## ABCB26, ABC transporter B family member 26, chloroplastic in Arabidopsis thaliana

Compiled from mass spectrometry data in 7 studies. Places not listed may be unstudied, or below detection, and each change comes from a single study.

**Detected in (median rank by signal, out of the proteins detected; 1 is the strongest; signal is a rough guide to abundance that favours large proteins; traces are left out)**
* leaf  #2000 of 3700 (1 study)
* seedling  #3000 of 5400 (3 studies, 610 to 3400)
* whole plant  #5000 of 10000 (1 study)
* seed  #5300 of 7800 (1 study)

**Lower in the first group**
* pNHP1 line vs wild type [leaves of 28-day-old Arabidopsis thaliana plants]: 2x (n=3)
* pNHP2 line vs wild type [leaves of 28-day-old Arabidopsis thaliana plants]: 1.8x (n=3)